Title: ZMO1089 (serine-type D-Ala-D-Ala carboxypeptidase) in Zymomonas mobilis

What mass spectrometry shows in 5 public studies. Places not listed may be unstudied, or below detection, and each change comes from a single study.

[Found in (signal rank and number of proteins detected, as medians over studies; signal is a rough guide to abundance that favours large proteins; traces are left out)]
* cultured cells [#380 of 1500 (5 studies, 360 to 420)]

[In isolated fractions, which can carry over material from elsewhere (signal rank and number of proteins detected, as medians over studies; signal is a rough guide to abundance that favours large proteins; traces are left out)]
* cultured cells, culture medium [#210 of 1200 (1 study)]

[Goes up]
* cell pellets of Zymomonas mobilis ZM4 expressing Caulobacter crescentus glycosyl hydrolase GH3 | cellobiose-adapted growth vs glucose growth | 1.5-fold (n=3)

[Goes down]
* extracellular fraction (culture supernatant) of Zymomonas mobilis ZM4 expressing Caulobacter crescentus glycosyl hydrolase GH3 | cellobiose-adapted growth vs glucose growth | 1.7-fold (n=3)
* extracellular fraction (culture supernatant) of Zymomonas mobilis ZM4 expressing Caulobacter crescentus glycosyl hydrolase GH3 | sucrose-adapted growth vs glucose growth | 1.9-fold (n=3)